**Akkermansia muciniphila DEAD/DEAH box helicase domain protein (Amuc_1575)**

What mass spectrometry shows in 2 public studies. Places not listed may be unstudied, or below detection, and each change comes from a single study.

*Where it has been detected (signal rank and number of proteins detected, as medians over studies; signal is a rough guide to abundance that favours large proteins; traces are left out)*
- cultured cells	no. 900 of 1500 (1 study)

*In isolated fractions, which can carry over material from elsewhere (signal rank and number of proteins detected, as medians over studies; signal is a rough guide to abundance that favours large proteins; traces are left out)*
- cultured cells, extracellular vesicles	no. 300 of 1200 (1 study)

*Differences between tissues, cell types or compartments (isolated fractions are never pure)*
- extracellular vesicles vs EV-free supernatant — secreted fractions of Akkermansia muciniphila culture medium — 8.5× higher (n=3)